TP53 (Cellular tumor antigen p53), Homo sapiens [P04637] (entries 1 to 191 of 382)

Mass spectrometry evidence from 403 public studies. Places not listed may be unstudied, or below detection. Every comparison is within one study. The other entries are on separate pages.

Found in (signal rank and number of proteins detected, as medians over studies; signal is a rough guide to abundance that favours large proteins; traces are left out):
C-28/I2 cells [rank 210 of 3800 (1 study)]
PNT1A cells [rank 340 of 5300 (1 study)]
Flp-In 293 cells [rank 440 of 7700 (1 study)]
HMC3 cells [rank 540 of 8100 (2 studies, 520 to 570)]
pancreatic stellate cells [rank 450 of 4200 (1 study)]
HLE-B3 cells [rank 560 of 4600 (1 study)]
Flp-In T-REx 293 cells [rank 830 of 8300 (1 study)]
LX-2 cells [rank 780 of 7300 (2 studies, 310 to 1300)]
MDA-MB-231-LM2 cells [rank 690 of 5600 (1 study)]
BPH1 cells [rank 370 of 1600 (1 study)]
LNCaP-abl cells [rank 410 of 1900 (1 study)]
BEAS-2B cells [rank 740 of 5100 (2 studies, 600 to 880)]
DKFZ-BT66 cells [rank 800 of 5700 (1 study)]
astrocytes [rank 530 of 2400 (1 study)]
SKM-1 cells [rank 840 of 6000 (1 study)]
P12-ICHIKAWA cells [rank 640 of 3300 (1 study)]
AC16 cells [rank 920 of 6500 (2 studies, 700 to 1100)]
HEK293 Flp-In cells [rank 1100 of 8400 (1 study)]
QBI-293 cells [rank 990 of 7000 (1 study)]
T-ALL cells [rank 1000 of 7500 (1 study)]
transplanted colon organoids [rank 840 of 4700 (1 study)]
T-REx-293 cells [rank 1100 of 7100 (2 studies, 1000 to 1100)]
NCI-H1975 cells [rank 960 of 5500 (2 studies, 800 to 1100)]
KARPAS-45 cells [rank 770 of 3400 (1 study)]
AC16 cells (Homo sapiens with Severe acute respiratory syndrome coronavirus 2) [rank 880 of 4400 (1 study)]
HEK293 cells [rank 1100 of 6000 (46 studies, middle half 860 to 1500)]
WPMY-1 cells [rank 770 of 3100 (1 study)]
SW620 cells [rank 1200 of 6500 (5 studies, 780 to 1600)]
HT-29 cells [rank 1200 of 6800 (5 studies, 300 to 1900)]
CHME3 cells [rank 940 of 3800 (1 study)]
MIA PaCa-2 cells [rank 1100 of 5100 (13 studies, middle half 920 to 1300)]
SW480 cells [rank 1300 of 6900 (7 studies, 1000 to 2800)]
293T cells [rank 1200 of 5400 (2 studies, 850 to 1500)]
HMEC-1 cells [rank 950 of 3300 (1 study)]
H1975 cells [rank 910 of 3000 (1 study)]
SEM cells [rank 1500 of 8100 (1 study)]
MDA-MB-468 cells [rank 1300 of 5600 (5 studies, 390 to 1600)]
293T cells (Homo sapiens with Severe acute respiratory syndrome coronavirus 2) [rank 1500 of 7600 (1 study)]
HEK293T cells [rank 1300 of 5400 (44 studies, middle half 950 to 1700)]
DAOY cells [rank 1300 of 5900 (2 studies, 1000 to 1700)]
SUIT-2.028 cells [rank 730 of 1700 (1 study)]
SW1463 cells [rank 1700 of 8600 (1 study)]
A431 cells [rank 1600 of 8000 (2 studies, 790 to 2400)]
SW480 and SW620 cells [rank 1100 of 3700 (1 study)]
HEK293A cells [rank 1200 of 4400 (1 study)]
NB4 cells [rank 1300 of 4900 (2 studies, 790 to 1800)]
A549-ACE2 cells [rank 1300 of 5100 (1 study)]
U251 cells [rank 1400 of 5400 (3 studies, 1300 to 1700)]
A549-ACE2 cells (Homo sapiens with Severe acute respiratory syndrome coronavirus 2) [rank 1400 of 5200 (1 study)]
MO3.13 cells [rank 930 of 2200 (2 studies, 390 to 1500)]
HEK293T cells (Homo sapiens with Severe acute respiratory syndrome coronavirus 2) [rank 1500 of 5200 (1 study)]
Mono-Mac-6 cells [rank 1600 of 6000 (1 study)]
SW1990 cells [rank 1800 of 7000 (1 study)]
KURAMOCHI cells [rank 1500 of 5100 (1 study)]
colon goblet cells [rank 1800 of 6800 (1 study)]
NCI-H23 cells [rank 1700 of 6100 (2 studies)]
SUP-T1 cells [rank 1200 of 3100 (1 study)]
SNU-C5 cells (Homo sapiens with Escherichia coli) [rank 2100 of 9100 (1 study)]
MDA-MB-231 cells [rank 1500 of 4800 (28 studies, middle half 1100 to 2000)]
SNU-C5 cells [rank 2000 of 8000 (1 study)]
HAP1 cells [rank 2000 of 7100 (11 studies, middle half 1800 to 2300)]
HaCaT cells (Homo sapiens with Human alphaherpesvirus 1) [rank 1800 of 5800 (1 study)]
HFE cells [rank 970 of 1700 (1 study)]
BT-20 cells [rank 2100 of 8100 (1 study)]
MM6 cells [rank 1800 of 5900 (1 study)]
Huh7 xenograft tumor (Homo sapiens with Mus musculus) [rank 1600 of 4400 (1 study)]
Panc-1 cells [rank 2000 of 6600 (5 studies, 1000 to 2700)]
placenta barrier model [rank 2100 of 7200 (1 study)]
SK-MEL-2 cells [rank 2000 of 6600 (1 study)]
SUIT-2 cells [rank 1200 of 2300 (2 studies, 1000 to 1400)]
HaCaT cells [rank 1900 of 5800 (5 studies, 1000 to 2900)]
LOUCY cells [rank 1500 of 3600 (1 study)]
LM2 cells [rank 2200 of 7400 (1 study)]
A431/CCKBR cells [rank 1500 of 3500 (1 study)]
tumor pericytes [rank 1900 of 5600 (1 study)]
RD cells (Homo sapiens with Enterovirus A71) [rank 1300 of 2600 (1 study)]
BT-549 cells [rank 2000 of 5900 (4 studies, 1500 to 2200)]
RD cells [rank 2400 of 7700 (2 studies, 2200 to 2500)]
Kasumi-1 cells [rank 1800 of 4500 (3 studies, 1700 to 1900)]
MDA-MB-435 cells [rank 1200 of 2000 (1 study)]
HFE145 cells [rank 1300 of 2400 (1 study)]
SET-2 cells [rank 2100 of 5900 (1 study)]
DKFZ-BT40 cells [rank 2100 of 5600 (1 study)]
EGI-1 cells [rank 2200 of 5800 (1 study)]
metastatic pancreatic ductal adenocarcinoma tumor [rank 2400 of 7000 (1 study)]
diffuse intrinsic pontine glioma cells [rank 1500 of 2600 (1 study)]
OECM-1 cells [rank 2400 of 6700 (1 study)]
MFM223 and MDA-MB-231 cells [rank 2500 of 6900 (1 study)]
glioma stem cells [rank 2500 of 7000 (1 study)]
OVCAR-3 cells [rank 2800 of 8700 (2 studies, 2400 to 3300)]
OPM-2 cells [rank 2800 of 8100 (1 study)]
T47D cells [rank 2300 of 5600 (5 studies, 1100 to 2900)]
KM12L4a cells [rank 2300 of 5600 (1 study)]
CCRF-CEM cells [rank 1900 of 3600 (1 study)]
glioblastoma cells [rank 2300 of 5400 (2 studies, 1400 to 3100)]
OCI-Ly1 cells [rank 2800 of 7900 (1 study)]
PANC-1 and stellate cell co-culture [rank 1500 of 2200 (1 study)]
epithelial cells [rank 1700 of 2900 (1 study)]
RH36 cells [rank 2100 of 4300 (1 study)]
Huh7 cells (Homo sapiens with Severe acute respiratory syndrome coronavirus 2) [rank 2800 of 7600 (1 study)]
LS180 cells [rank 3400 of 11000 (1 study)]
pancreatic cancer cells [rank 2700 of 7000 (2 studies, 1600 to 3800)]
NIH:OVCAR-3 cells [rank 2300 of 4900 (1 study)]
embryonic stem cells [rank 2900 of 7200 (1 study)]
SK-BR-3 cells [rank 2600 of 5700 (2 studies, 1800 to 3300)]
1321N1 cells [rank 3600 of 11000 (1 study)]
UM-UC-3 cells [rank 2200 of 4100 (2 studies, 1600 to 2900)]
KBM-7 cells [rank 3000 of 7500 (1 study)]
Ramos cells [rank 2800 of 6700 (2 studies, 2000 to 3700)]
SU.86.86 cells [rank 3100 of 7900 (1 study)]
Hs 578T cells [rank 2700 of 5600 (2 studies, 2300 to 3100)]
MCF10A cells [rank 3100 of 7500 (2 studies, 2400 to 3800)]
HFFF-TERT fibroblasts (Homo sapiens with human cytomegalovirus) [rank 2800 of 5800 (1 study)]
BT-474 cells [rank 2700 of 5600 (3 studies, 1800 to 3000)]
Expi293F cells [rank 2200 of 3400 (1 study)]
gastric cancer cell lines [rank 3200 of 7500 (1 study)]
mammary epithelial and breast cancer cell lines [rank 2400 of 4300 (1 study)]
KM12 cells [rank 2800 of 5500 (2 studies, 2200 to 3300)]
trophectoderm-like cells [rank 3600 of 8600 (1 study)]
glioblastoma stem cells [rank 2300 of 3400 (1 study)]
pericytes (Homo sapiens with Human immunodeficiency virus 1 with Severe acute respiratory syndrome coronavirus 2) [rank 3200 of 6500 (1 study)]
OVCAR-8 cells [rank 3300 of 6600 (1 study)]
SUM159PT cells [rank 3200 of 6400 (3 studies, 2100 to 4800)]
pericytes (Homo sapiens with Severe acute respiratory syndrome coronavirus 2) [rank 3300 of 6500 (1 study)]
GAMG cells [rank 3500 of 7400 (1 study)]
low-grade serous ovarian carcinoma cell lines [rank 3000 of 5500 (1 study)]
SCaBER cells [rank 3000 of 5400 (1 study)]
Huh7 cells [rank 3700 of 7900 (6 studies, 2500 to 4800)]
D283 Med cells [rank 4100 of 9600 (1 study)]
RS4;11 cells [rank 3200 of 5800 (1 study)]
pericytes [rank 3500 of 6500 (1 study)]
MV4-11 cells [rank 3600 of 6900 (2 studies, 1300 to 5800)]
TIG-3 cells [rank 3500 of 6700 (1 study)]
RPMI-8226 cells [rank 3400 of 6200 (2 studies, 3000 to 3700)]
NCI-H2030 cells [rank 3400 of 6200 (1 study)]
KM12C cells [rank 3600 of 6800 (1 study)]
KM12SM cells [rank 3700 of 6700 (1 study)]
HEL92.1.7 cells [rank 3400 of 5800 (1 study)]
BLM cells [rank 4000 of 7700 (1 study)]
SK-N-BE(2) cells [rank 3700 of 6600 (2 studies, 3100 to 4400)]
MEG-01 cells [rank 4000 of 7300 (2 studies, 3800 to 4200)]
GP2d cells [rank 3800 of 6700 (1 study)]
cancer cell lines [rank 4000 of 6900 (2 studies, 2800 to 5100)]
PSN1 cells [rank 4500 of 8900 (1 study)]
breast [rank 3700 of 5900 (1 study)]
UT-7 cells [rank 3700 of 5900 (1 study)]
ES-2 cells [rank 3400 of 4800 (1 study)]
DU145 cells [rank 3800 of 6200 (2 studies, 3300 to 4300)]
HCT116 cells [rank 5100 of 11000 (1 study)]
fibroblasts (Homo sapiens with Human betaherpesvirus 5) [rank 4100 of 6900 (1 study)]
valve interstitial cells [rank 4300 of 7600 (1 study)]
Calu-3 cells [rank 4400 of 7400 (2 studies, 3800 to 5000)]
SK-MEL-28 cells [rank 5300 of 11000 (1 study)]
SK-N-BE(2) cells (Homo sapiens with Human alphaherpesvirus 3) [rank 3900 of 5600 (1 study)]
MAST109 cells [rank 4800 of 8700 (1 study)]
urothelial cells (Homo sapiens with BK polyomavirus) [rank 4500 of 7500 (1 study)]
H441 cells [rank 4600 of 7700 (2 studies, 3800 to 5500)]
ovarian tumor [rank 4800 of 8100 (2 studies, 4600 to 5100)]
prostate cancer organoids [rank 4500 of 7100 (1 study)]
HMy2.C1R cells [rank 4800 of 7700 (1 study)]
MCF7 cells [rank 5100 of 8600 (1 study)]
DLD-1 cells [rank 4800 of 7800 (4 studies, 1600 to 5500)]
HepG2 cells [rank 5100 of 8400 (2 studies, 5000 to 5100)]
iPSC-derived retinal pigment epithelium [rank 4900 of 7600 (1 study)]
BE(2)-C cells [rank 4900 of 7400 (1 study)]
SNU-423 cells [rank 4600 of 6600 (1 study)]
induced pluripotent stem cells [rank 5000 of 7800 (2 studies, 4700 to 5400)]
N/TERT-1 keratinocytes [rank 4800 of 6900 (1 study)]
Calu-3 cells (Homo sapiens with Severe acute respiratory syndrome coronavirus 2) [rank 5000 of 7400 (3 studies, 3300 to 5100)]
KCNR cells [rank 5400 of 8700 (1 study)]
lymphoma cell lines [rank 5600 of 9100 (1 study)]
urothelial cells [rank 5100 of 7500 (1 study)]
Mast97 cells [rank 5700 of 8700 (1 study)]
renal proximal tubular epithelial cells (Homo sapiens with BK polyomavirus) [rank 5300 of 7500 (1 study)]
cultured cancer cells [rank 5500 of 8300 (1 study)]
MD55A3 cells [rank 5400 of 7700 (1 study)]
LPS141 cells [rank 5700 of 8200 (1 study)]
SH-SY5Y cells [rank 6100 of 9400 (3 studies, 6100 to 6200)]
HT-1080 cells [rank 6200 of 8900 (1 study)]
NCI-H660 cells [rank 6500 of 9500 (1 study)]

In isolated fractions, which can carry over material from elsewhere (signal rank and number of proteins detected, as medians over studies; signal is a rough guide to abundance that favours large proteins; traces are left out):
HEK293 cells, chromatin [rank 370 of 4500 (1 study)]
HEK293 cells, mitochondria [rank 320 of 3100 (6 studies, 210 to 850)]
HEK293 cells, Sarkosyl-soluble fraction [rank 340 of 3300 (1 study)]
HEK293 cells, exported nanoparticle-condensate complexes [rank 430 of 2500 (1 study)]
16HBE14o- cells, microvesicles [rank 560 of 3800 (1 study)]
HAP1 cells, nucleus [rank 470 of 2400 (1 study)]
HEK293F cells, nucleus [rank 740 of 5100 (1 study)]
BEAS-2B cells, nucleus [rank 670 of 3600 (1 study)]
HEK293 cells, nucleoplasm [rank 710 of 3700 (2 studies, 330 to 1100)]
HEK293T cells, microsomes [rank 1100 of 6400 (1 study)]
HEK293T cells, FUS droplets [rank 690 of 2400 (1 study)]